== Homo sapiens SNCB – Beta-synuclein ==

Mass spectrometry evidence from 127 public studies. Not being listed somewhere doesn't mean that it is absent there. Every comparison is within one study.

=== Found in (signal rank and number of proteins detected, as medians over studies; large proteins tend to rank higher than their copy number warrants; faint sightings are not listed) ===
* motor cortex  #25 of 3000 (1 study)
* temporal lobe  #110 of 3800 (1 study)
* occipital cortex  #140 of 3800 (1 study)
* hippocampus  #160 of 4100 (3 studies, 140 to 190)
* cerebellar cortex  #96 of 1500 (1 study)
* parietal cortex  #160 of 3700 (1 study)
* sensorimotor cortex  #150 of 3200 (1 study)
* brain  #180 of 4300 (6 studies, 39 to 1900)
* dorsolateral prefrontal cortex  #150 of 2800 (1 study)
* middle temporal gyrus  #160 of 3200 (1 study)
* frontal cortex  #180 of 3500 (6 studies, 99 to 290)
* cerebral cortex  #250 of 5500 (5 studies, 99 to 680)
* amygdala  #170 of 1700 (1 study)
* temporal cortex  #280 of 4800 (2 studies, 210 to 350)
* neural retina  #120 of 810 (1 study)
* substantia nigra  #330 of 4800 (3 studies, 120 to 1300)
* medulla oblongata  #260 of 2900 (1 study)
* prefrontal cortex  #220 of 1600 (3 studies, 100 to 960)
* cerebellum  #360 of 3700 (5 studies, 110 to 1500)
* dentate gyrus  #430 of 4900 (1 study)
* white matter  #450 of 2600 (5 studies, 180 to 2300)
* hippocampal graft (Homo sapiens with Mus musculus)  #820 of 7600 (1 study)
* glioblastoma tumor  #530 of 3100 (1 study)
* olfactory bulb  #500 of 2700 (1 study)
* brain parenchyma  #240 of 570 (1 study)
* Purkinje cells  #670 of 3400 (1 study)
* brainstem  #750 of 4000 (1 study)
* premotor cortex  #780 of 3700 (1 study)
* retina  #820 of 4100 (2 studies, 810 to 830)
* meninges  #650 of 2400 (1 study)
* COR-L24 cells  #1200 of 8500 (1 study)
* glioblastoma  #990 of 4300 (2 studies, 540 to 1400)
* iPSC-derived midbrain dopaminergic neurons  #1300 of 6800 (2 studies, 1100 to 1400)
* high-grade glioma  #930 of 3500 (2 studies, 910 to 950)
* induced neurons  #1400 of 6900 (4 studies, 960 to 2900)
* cortical organoids  #1300 of 5500 (2 studies, 820 to 1700)
* frontal lobe  #960 of 3000 (1 study)
* KCNR cells  #2300 of 8700 (1 study)
* pheochromocytoma cells  #1500 of 3600 (1 study)
* cerebral organoids  #2100 of 6800 (4 studies, 1400 to 4000)
* induced pluripotent stem cells  #2400 of 7700 (5 studies, 690 to 5600)
* iPSC-derived cortical neurons  #2200 of 5500 (2 studies, 1800 to 2500)
* HAP1 cells  #3100 of 8600 (3 studies, 2700 to 5900)
* KYSE-270 cells  #3200 of 8300 (1 study)
* OCI-Ly1 cells  #3400 of 7900 (1 study)
* iPSC-derived neurons  #3400 of 7500 (2 studies, 3200 to 3500)
* HEK293T cells  #3500 of 7300 (11 studies, middle half 2600 to 4400)
* THP-1 macrophages (Homo sapiens with Vaccinia virus)  #3600 of 7200 (1 study)
* medulloblastoma  #3800 of 7700 (2 studies, 2800 to 4800)
* Merkel cell carcinoma xenograft tumor (Homo sapiens with Mus musculus)  #4500 of 11000 (1 study)
* THP-1 macrophages  #3300 of 5600 (3 studies, 1000 to 3600)
* TT cells  #4100 of 8100 (1 study)
* NB1 cells  #4300 of 8300 (2 studies, 3700 to 5000)
* HEK293 cells  #4300 of 8200 (3 studies, 770 to 5400)
* telencephalic organoids  #3700 of 5900 (1 study)
* U2OS cells  #4800 of 8800 (2 studies, 4300 to 5400)
* medulloblastoma tumor  #4900 of 8300 (1 study)
* MAST109 cells  #5000 of 8700 (1 study)
* endothelial colony forming cells  #5100 of 8300 (1 study)
* Mast97 cells  #5300 of 8700 (1 study)
* embryonic stem cells  #5400 of 9000 (1 study)
* lung  #5500 of 8800 (1 study)
* SH-SY5Y cells  #6000 of 9400 (3 studies, 4400 to 6600)
* embryoid bodies  #6100 of 9000 (1 study)
* PANC-1 cells  #6000 of 8600 (1 study)
* iPSC-derived cardiomyocytes  #7200 of 11000 (1 study)

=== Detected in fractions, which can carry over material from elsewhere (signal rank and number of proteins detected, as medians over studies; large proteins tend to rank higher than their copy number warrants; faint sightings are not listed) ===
* hippocampus, lysis buffer extract  #100 of 4300 (1 study)
* hippocampus, extracellular vesicles  #53 of 870 (1 study)
* brain, total lysate  #61 of 1100 (1 study)
* prefrontal cortex, extracellular vesicles  #61 of 820 (1 study)
* caudate nucleus, extracellular vesicles  #88 of 840 (1 study)
* cerebral cortex, synaptosomes  #110 of 840 (1 study)
* frontal cortex, aggregate-depleted supernatant  #150 of 1500 (1 study)
* substantia nigra, neuromelanin granules  #190 of 1800 (1 study)
* frontal cortex, high-speed pellet  #150 of 1100 (1 study)
* hippocampus, RIPA buffer extract  #300 of 4200 (1 study)
* frontal cortex, sarkosyl-insoluble fraction  #220 of 1400 (2 studies, 170 to 270)
* retina, lysis buffer extract  #430 of 4400 (1 study)
* angular gyrus, sarkosyl-insoluble fraction  #590 of 7500 (1 study)
* brain, extracellular vesicles  #370 of 2400 (2 studies, 350 to 390)
* retina, RIPA buffer extract  #530 of 4600 (1 study)
* angular gyrus, Sarkosyl-soluble fraction  #520 of 4000 (1 study)
* brain, extracellular matrix  #320 of 1200 (1 study)
* brain, sarkosyl-insoluble fraction  #500 of 2500 (1 study)
* white matter, extracellular vesicles  #920 of 3500 (1 study)

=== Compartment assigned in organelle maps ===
* cytosol  iNeurons

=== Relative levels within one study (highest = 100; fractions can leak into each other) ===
* LCC2 cells 100, HCC1569 cells 58, HCC1954 cells 34, BT-549 cells 33, down to SK-BR-3 cells 23
* MDA-MB-157 cells 100, T47D cells 41, SUM149PT cells 16, HCC1419 cells 13, down to CAL-51 cells 6
* KOPN-8 cells 100, MHH-CALL-2 cells 32, 697 cells 30, Kasumi-10 cells 26, down to REH cells 3
* COR-L24 cells 100, KYSE-270 cells 28, TT cells 14
* HEK293T cells 100, Jurkat cells 3

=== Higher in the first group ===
* primary B cells isolated from human peripheral blood and cultured; EBV infection (4 days) vs uninfected: 2.3× (n=3)
* primary B cells isolated from human peripheral blood and cultured; EBV infection (7 days) vs uninfected: 4.4× (n=3)
* primary B cells isolated from human peripheral blood and cultured; EBV infection (14 days) vs uninfected: 4.3× (n=3)
* human hiPSC-derived Ngn2-induced neurons vs human hiPSCs; Ngn2-induced neurons (18 days) vs hiPSCs: 11× (n=2)
* human iPSC-derived cells carrying doxycycline-inducible NGN2, cultured feeder-free; day 7 of neuronal induction vs undifferentiated iPSCs: 20× (n=3)
* human iPSC-derived cells carrying doxycycline-inducible NGN2, cultured feeder-free; day 14 of neuronal induction vs undifferentiated iPSCs: 36× (n=3)
* human induced pluripotent stem cells 201B7 vs human dermal fibroblasts HDF1388 in culture; iPSC 201B7 vs parental dermal fibroblasts: quantified only in iPSC (n=3)
* human NB1 neuroblastoma cells; ALKAL2 with lorlatinib vs ALKAL2 alone, 24 h: 1.4× (n=2)
* iPSC-derived neural stem cells from human donors; 3D neurosphere culture vs 2D monolayer culture: 1.6× (n=5)
* human OCI-Ly18 diffuse large B cell lymphoma cells; DOT1L inhibitor plus EZH2 inhibitor vs DMSO: quantified only in Combination (n=4)
* human OCI-Ly8 diffuse large B cell lymphoma cells; DOT1L inhibitor vs DMSO: 2.3× (n=4)
* human OCI-Ly8 diffuse large B cell lymphoma cells; DOT1L inhibitor plus EZH2 inhibitor vs DMSO: 2× (n=4)
* intact dorsal forebrain-enriched telencephalic organoids grown from human H9 embryonic stem cells; day 60 vs day 40: 1.6× (n=3)
* post-mortem middle temporal lobe grey matter from human donors; early-onset Alzheimer's disease vs age-matched cognitively unimpaired younger controls: 1.9× (n=11)
* PMA-differentiated human THP-1 macrophages vs human THP-1 cells; PMA-differentiated M0 macrophages vs undifferentiated THP-1 monocytes: quantified only in M0 (n=3)
* human WaGa Merkel cell carcinoma cells; TA shRNA knockdown vs no knockdown, both with doxycycline for 9 days: quantified only in TA knockdown (n=3)

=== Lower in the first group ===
* human A549 cells; influenza A virus infection (18 h) vs mock: quantified only in mock (n=3)
* brain microvessels isolated from post-mortem human cortex; development group (neonates and infants) vs children and adults: 4.3× (n=10)
* embryoid bodies differentiated from human H9 embryonic stem cells vs human H9 embryonic stem cells; embryoid body differentiation vs undifferentiated stem cells: 1.4× (n=3)
* human HEK293T cells; chronic heat stress 39 °C for 1 day vs 37 °C, wild type: 3.5× (n=3)
* human HEK293T cells; chronic heat stress 39 °C for 4 days vs 37 °C, wild type: 1.7× (n=3)
* human HEK293T cells; chronic heat stress 39 °C for 4 days vs 37 °C, Hsp90α knockout: 3.4× (n=3)
* human HEK293T cells; MG132 vs DMSO in complete medium: 1.7× (n=4)
* human HEK293T cells; MG132 vs DMSO in cysteine-free medium: 1.7× (n=4)
* H9 human embryonic stem cells differentiating into induced neurons by NGN2 induction; day 4 vs day 0 of neuronal differentiation: 1.8× (n=2)
* H9 human embryonic stem cells differentiating into induced neurons by NGN2 induction; day 6 vs day 0 of neuronal differentiation: 2.9× (n=2)
* H9 human embryonic stem cells differentiating into induced neurons by NGN2 induction; day 8 vs day 0 of neuronal differentiation: 2.1× (n=2)
* H9 human embryonic stem cells differentiating into induced neurons by NGN2 induction; day 10 vs day 0 of neuronal differentiation: 1.5× (n=2)
* H9 human embryonic stem cells differentiating into induced neurons by NGN2 induction; day 12 vs day 0 of neuronal differentiation: 1.4× (n=2)
* human iPSC-derived NGN2-induced glial-free excitatory neurons (igNeurons) differentiated from iPSCs; 9 days of differentiation vs undifferentiated iPSCs: 2.1× (n=3)
* human iPSC-derived NGN2-induced glial-free excitatory neurons (igNeurons) differentiated from iPSCs; day 40 neurons vs undifferentiated iPSCs: 1.7× (n=3)
* human iPSC-derived (KOLF2.1J) neurons differentiated for 21 days; HSV-1 (MOI 0.1, 5 days) vs mock infection: 1.8× (n=3)
* human iPSC-derived (KOLF2.1J) neurons differentiated for 21 days; HSV-1 (MOI 1, 5 days) vs mock infection: 2× (n=3)
* human Ff-I01 iPSCs differentiated into hepatocyte-like cells in 2D culture; day 4 of differentiation vs day 0 iPSCs: 1.5× (n=2)
* human Ff-I01 iPSCs differentiated into hepatocyte-like cells in 2D culture; day 7 of differentiation vs day 0 iPSCs: 4.1× (n=3)
* human Ff-I01 iPSCs differentiated into hepatocyte-like cells in 2D culture; day 9 of differentiation vs day 0 iPSCs: 7.3× (n=3)
* human Ff-I01 iPSCs differentiated into hepatocyte-like cells in 2D culture; day 11 of differentiation vs day 0 iPSCs: 13× (n=3); this study has 2 more such comparisons
* PMA-differentiated human THP-1 macrophages; MVA infection (12 h) vs mock-infected (12 h): 1.5× (n=2)
* PMA-differentiated human THP-1 macrophages; MVA infection with cytosine arabinoside (12 h) vs mock-infected (12 h): 1.4× (n=2)

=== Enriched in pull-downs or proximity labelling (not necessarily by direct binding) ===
* streptavidin pull-downs from human HEK293T (Flp-In T-REx 293) cells with tetracycline-induced expression of the biotin ligase BirA*, grown with biotin; PSMA4-BirA* pull-down vs BirA* alone: 2.6× (n=4)
* streptavidin pull-downs from human HEK293T (Flp-In T-REx 293) cells with tetracycline-induced expression of the biotin ligase BirA*, grown with biotin; PSMC2-BirA* pull-down vs BirA* alone: 4.1× (n=4)

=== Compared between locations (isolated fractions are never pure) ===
* extracellular vesicles isolated by density gradient from postmortem brain tissue of individuals with Alzheimer's disease; density fraction 4 (endo-lysosomal-enriched EVs) vs fraction 1 (plasma membrane-enriched EVs): 2.5× lower (n=8)
* extracellular vesicles isolated by density gradient from postmortem brain tissue of individuals with Alzheimer's disease; density fraction 7 (mitochondria-enriched EVs) vs fraction 4 (endo-lysosomal-enriched EVs): 3.1× lower (n=8)
* extracellular vesicles isolated by density gradient from postmortem brain tissue of individuals with Alzheimer's disease; density fraction 8 vs fraction 1: 3.4× lower (n=5)
* cortical brain tissue of healthy adult humans; isolated cerebral vessels vs bulk cortical tissue: 11× lower (n=4)